## tropomyosin beta chain isoform X2 (XP_005660264.1), Sus scrofa

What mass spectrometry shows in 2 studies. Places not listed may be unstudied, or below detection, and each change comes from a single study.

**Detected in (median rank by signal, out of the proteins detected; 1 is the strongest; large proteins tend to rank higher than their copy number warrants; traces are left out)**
triceps brachii muscle | #14 of 950 (1 study)
biceps femoris muscle | #15 of 910 (1 study)
muscle satellite cells | #210 of 2700 (1 study)

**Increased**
satellite cells isolated from skeletal muscle of 3-day-old pigs and expanded in culture | differentiated vs proliferating, DMD | 3.1-fold (n=4)